Lipid changes in mouse bone marrow-derived macrophages treated with interferon-beta

Wild-type C57BL/6J bone marrow-derived macrophages were exposed to interferon-beta for 48 h and compared with untreated cells. Interferon-beta is a type I interferon that signals through the IFNAR receptor to induce antiviral and inflammatory gene programs. Lipids were quantified by direct-infusion shotgun lipidomics.

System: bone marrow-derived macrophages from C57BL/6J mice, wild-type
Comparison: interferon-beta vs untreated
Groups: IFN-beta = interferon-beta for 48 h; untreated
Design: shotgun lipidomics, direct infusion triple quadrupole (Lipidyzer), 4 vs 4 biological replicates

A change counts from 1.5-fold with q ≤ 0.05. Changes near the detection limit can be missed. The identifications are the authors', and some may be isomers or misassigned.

Of 527 compounds tested, 189 were higher and 6 lower in “IFN-beta” than in “untreated”.

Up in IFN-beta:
TG 16:0_31:0: 4.7-fold, 4/4 agree; TG 15:0_32:0: 4-fold, 4/4 agree; TG 18:0_31:0: 4-fold, 4/4 agree; TG 16:0_30:0: 3.7-fold, 4/4 agree; TG 16:0_33:0: 3.5-fold, 4/4 agree; TG 15:0_34:0: 3.2-fold, 4/4 agree; TG 14:0_32:0: 3.2-fold, 4/4 agree; TG 14:0_33:0: 3.2-fold, 4/4 agree.
TG 16:0_32:0: 3.2-fold, 4/4 agree; TG 17:0_32:0: 3.1-fold, 4/4 agree; TG 16:0_31:1: 3.1-fold, 4/4 agree; TG 18:1_31:0: 3-fold, 4/4 agree; TG 18:0_33:0: 3-fold, 4/4 agree; TG 16:0_33:1: 2.7-fold, 4/4 agree; TG 18:0_30:0: 2.7-fold, 4/4 agree; TG 16:0_35:0: 2.7-fold, 4/4 agree.
TG 16:0_36:7: 2.7-fold, 4/4 agree; TG 22:6_32:0: 2.6-fold, 4/4 agree; TG 14:0_33:1: 2.6-fold, 4/4 agree; TG 14:0_30:0: 2.6-fold, 4/4 agree; TG 15:0_34:1: 2.6-fold, 4/4 agree; TG 17:0_34:0: 2.6-fold, 4/4 agree; TG 14:0_34:0: 2.5-fold, 4/4 agree; TG 16:0_34:0: 2.5-fold, 4/4 agree.
TG 18:0_32:0: 2.5-fold, 4/4 agree; TG 18:1_29:0: 2.5-fold, 3/3 agree; TG 16:1_31:0: 2.5-fold, 4/4 agree; TG 15:0_32:1: 2.5-fold, 4/4 agree; TG 15:0_36:1: 2.4-fold, 4/4 agree; TG 18:1_33:0: 2.4-fold, 4/4 agree; TG 14:0_35:1: 2.4-fold, 4/4 agree; TG 18:0_33:1: 2.4-fold, 4/4 agree.
TG 20:4_32:0: 2.3-fold, 4/4 agree; TG 14:0_32:1: 2.3-fold, 4/4 agree; Hex2Cer 24:1: 2.3-fold, 4/4 agree; TG 14:0_36:0: 2.3-fold, 4/4 agree; TG 16:0_37:0: 2.3-fold, 4/4 agree; HexCer with a 22:0 acyl chain: 2.3-fold, 4/4 agree; TG 14:0_34:1: 2.3-fold, 4/4 agree; TG 20:1_30:0: 2.3-fold, 4/4 agree.
TG 17:0_30:0: 2.2-fold, 4/4 agree; TG 16:0_32:1: 2.2-fold, 4/4 agree; PC 16:0/22:6: 2.2-fold, 4/4 agree; TG 16:0_36:4: 2.2-fold, 4/4 agree; TG 16:0_38:5: 2.2-fold, 4/4 agree; TG 22:6_33:1: 2.2-fold, 4/4 agree; PE 16:0/18:2: 2.2-fold, 4/4 agree; PE 16:0/22:4: 2.2-fold, 4/4 agree.
TG 18:1_30:0: 2.2-fold, 4/4 agree; TG 16:0_30:1: 2.2-fold, 4/4 agree; Hex2Cer 16:0: 2.2-fold, 4/4 agree; PE 17:0/20:4: 2.2-fold, 4/4 agree; Hex2Cer 24:0: 2.2-fold, 4/4 agree; TG 20:0_32:0: 2.1-fold, 4/4 agree; TG 16:0_34:1: 2.1-fold, 4/4 agree; TG 16:0_35:1: 2.1-fold, 4/4 agree.
Cer 18:1;O2/22:0: 2.1-fold, 4/4 agree; HexCer 18:1;O2/20:0: 2.1-fold, 4/4 agree; PE 16:0/22:6: 2.1-fold, 4/4 agree; PE 17:0/22:6: 2.1-fold, 4/4 agree; TG 17:0_34:1: 2.1-fold, 4/4 agree; PE O-18:0/18:2: 2.1-fold, 4/4 agree; TG 16:0_38:6: 2-fold, 4/4 agree; TG 18:1_32:0: 2-fold, 4/4 agree.
HexCer with a 24:0 acyl chain: 2-fold, 4/4 agree; TG 16:0_38:0: 2-fold, 4/4 agree; HexCer 18:1;O2/18:0: 2-fold, 4/4 agree; TG 17:0_36:1: 2-fold, 4/4 agree; TG 16:0_36:0: 2-fold, 4/4 agree; Cer 18:1;O2/20:0: 2-fold, 4/4 agree; PE 18:0/22:4: 2-fold, 4/4 agree; PC 14:0/20:4: 2-fold, 4/4 agree.
PE 18:0/18:2: 2-fold, 4/4 agree; TG 18:2_32:0: 2-fold, 4/4 agree; TG 16:1_30:0: 2-fold, 4/4 agree; TG 16:0_33:2: 2-fold, 4/4 agree; PE 16:0/20:4: 2-fold, 4/4 agree; TG 16:1_32:0: 2-fold, 4/4 agree; TG 18:0_34:0: 2-fold, 4/4 agree; TG 18:0_35:1: 2-fold, 4/4 agree.
TG 14:0_36:1: 2-fold, 4/4 agree; PC 16:0/18:2: 1.9-fold, 4/4 agree; PC 17:0/16:1: 1.9-fold, 4/4 agree; PC 16:0/20:4: 1.9-fold, 4/4 agree; PE O-16:0/22:4: 1.9-fold, 4/4 agree; PC 18:1/20:5: 1.9-fold, 3/3 agree; CE 14:0: 1.9-fold, 4/4 agree; TG 14:0_35:2: 1.9-fold, 4/4 agree.
Cer 18:1;O2/18:0: 1.9-fold, 4/4 agree; TG 22:5_32:0: 1.9-fold, 4/4 agree; PC 15:0/16:1: 1.9-fold, 4/4 agree; TG 16:1_33:0: 1.9-fold, 4/4 agree; PC 18:0/22:6: 1.9-fold, 4/4 agree; Cer 18:1;O2/22:1: 1.9-fold, 4/4 agree; TG 18:1_33:1: 1.8-fold, 4/4 agree; PE O-16:0/22:6: 1.8-fold, 4/4 agree.
TG 18:1_34:6: 1.8-fold, 4/4 agree; PE 18:0/20:4: 1.8-fold, 4/4 agree; PE O-18:0/22:6: 1.8-fold, 4/4 agree; TG 18:1_31:1: 1.8-fold, 4/4 agree; PE 17:0/20:3: 1.8-fold, 4/4 agree; HexCer 18:1;O2/16:0: 1.8-fold, 4/4 agree; Cer 18:1;O2/24:0: 1.8-fold, 4/4 agree; TG 22:6_34:0: 1.8-fold, 4/4 agree.
PC 16:0/22:4: 1.8-fold, 4/4 agree; PC 16:0/22:5: 1.8-fold, 4/4 agree; Cer 18:0;O2/22:0: 1.8-fold, 4/4 agree; TG 12:0_26:0: 1.8-fold, 4/4 agree; TG 15:0_34:2: 1.8-fold, 4/4 agree; PC 14:0/18:2: 1.8-fold, 4/4 agree; TG 12:0_24:0: 1.8-fold, 4/4 agree; TG 20:1_32:0: 1.8-fold, 4/4 agree.
TG 20:4_34:0: 1.8-fold, 4/4 agree; DG 16:0_20:4: 1.8-fold, 4/4 agree; Cer 18:0;O2/24:0: 1.7-fold, 4/4 agree; PC 17:0/18:1: 1.7-fold, 4/4 agree; HexCer with a 24:1 acyl chain: 1.7-fold, 4/4 agree; TG 17:0_32:1: 1.7-fold, 4/4 agree; TG 14:0_38:2: 1.7-fold, 4/4 agree; TG 18:0_32:1: 1.7-fold, 4/4 agree.
TG 15:0_40:7: 1.7-fold, 4/4 agree; PE P-16:0/22:4: 1.7-fold, 4/4 agree; TG 18:1_35:0: 1.7-fold, 4/4 agree; TG 16:0_37:1: 1.7-fold, 4/4 agree; TG 16:0_36:1: 1.7-fold, 4/4 agree; PC 15:0/18:1: 1.7-fold, 4/4 agree; PC 14:0/20:3: 1.7-fold, 4/4 agree; PE O-18:0/20:4: 1.7-fold, 4/4 agree.
TG 22:6_34:1: 1.7-fold, 4/4 agree; TG 22:6_32:1: 1.7-fold, 4/4 agree; PE 17:0/22:5: 1.7-fold, 4/4 agree; CE 20:0: 1.7-fold, 2/2 agree; TG 16:0_36:3: 1.7-fold, 4/4 agree; TG 15:0_36:2: 1.7-fold, 4/4 agree; PE 18:0/22:6: 1.7-fold, 4/4 agree; TG 16:0_38:4: 1.7-fold, 4/4 agree.
HexCer with a 22:1 acyl chain: 1.7-fold, 4/4 agree; TG 18:0_34:1: 1.7-fold, 4/4 agree; PE P-16:0/22:6: 1.7-fold, 4/4 agree; PC 18:0/12:0: 1.7-fold, 4/4 agree; FA 15:0: 1.7-fold, 4/4 agree; TG 20:2_32:0: 1.7-fold, 4/4 agree; PC 18:0/18:2: 1.7-fold, 4/4 agree; PE 16:0/20:3: 1.7-fold, 4/4 agree.
TG 16:0_35:2: 1.6-fold, 4/4 agree; HexCer with a 26:0 acyl chain: 1.6-fold, 4/4 agree; PC 16:0/20:3: 1.6-fold, 4/4 agree; PC 16:0/18:1: 1.6-fold, 4/4 agree; CE 15:0: 1.6-fold, 4/4 agree; PE 17:0/16:1: 1.6-fold, 4/4 agree; TG 20:3_32:0: 1.6-fold, 4/4 agree; TG 14:0_36:2: 1.6-fold, 4/4 agree.
TG 18:1_36:4: 1.6-fold, 4/4 agree; PE 16:0/17:0: 1.6-fold, 4/4 agree; TG 22:5_34:0: 1.6-fold, 4/4 agree; PE 18:2/18:2: 1.6-fold, 4/4 agree; TG 18:1_38:6: 1.6-fold, 4/4 agree; TG 18:2_34:0: 1.6-fold, 4/4 agree; TG 16:1_36:7: 1.6-fold, 2/2 agree; PE 18:0/18:3: 1.6-fold, 4/4 agree.
Cer 18:1;O2/16:0: 1.6-fold, 4/4 agree; TG 18:1_35:1: 1.6-fold, 4/4 agree; TG 20:4_36:4: 1.6-fold, 4/4 agree; PE O-18:0/22:4: 1.6-fold, 4/4 agree; PC 14:0/18:1: 1.6-fold, 4/4 agree; TG 16:0_34:2: 1.6-fold, 4/4 agree; TG 18:1_34:0: 1.6-fold, 4/4 agree; FA 14:0: 1.6-fold, 4/4 agree.
TG 16:0_40:5: 1.6-fold, 4/4 agree; PC 18:1/22:6: 1.6-fold, 4/4 agree; PC 16:0/18:3: 1.6-fold, 4/4 agree; TG 16:1_34:0: 1.5-fold, 4/4 agree; PC 16:0/14:1: 1.5-fold, 4/4 agree; TG 22:4_34:0: 1.5-fold, 4/4 agree; Cer 18:0;O2/24:1: 1.5-fold, 4/4 agree; TG 14:0_34:2: 1.5-fold, 4/4 agree.
PE P-18:0/22:6: 1.5-fold, 4/4 agree; TG 18:0_38:6: 1.5-fold, 3/3 agree; LPE 20:4: 1.5-fold, 4/4 agree; TG 18:1_37:4: 1.5-fold, 4/4 agree; DG 14:0_16:0: 1.5-fold, 4/4 agree; TG 16:0_40:7: 1.5-fold, 4/4 agree; TG 16:1_33:1: 1.5-fold, 4/4 agree; TG 18:0_36:4: 1.5-fold, 4/4 agree.
CE 17:0: 1.5-fold, 4/4 agree; PE 18:0/20:3: 1.5-fold, 4/4 agree; PC 18:0/20:4: 1.5-fold, 4/4 agree.

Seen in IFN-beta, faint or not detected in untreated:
PC 14:0/22:5: 4/4 replicates; PC 17:0/18:2: 4/4 replicates.

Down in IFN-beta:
PE P-18:1/16:0: 2.7-fold, 4/4 agree; PE P-16:0/16:0: 2.2-fold, 4/4 agree; PE P-18:0/16:0: 1.7-fold, 4/4 agree; PE P-18:1/16:1: 1.6-fold, 4/4 agree; PE P-18:1/18:3: 1.5-fold, 4/4 agree; PE P-18:1/20:1: 1.5-fold, 4/4 agree.

Most increases are triacylglycerols rich in saturated chains, rising up to about fivefold, which points to neutral lipid storage. The few decreases are all ether-linked phosphatidylethanolamines (plasmalogens), mostly carrying 16:0 or 16:1 chains. Triacylglycerol names such as TG 16:0_31:0 give one identified acyl chain plus the summed composition of the other two.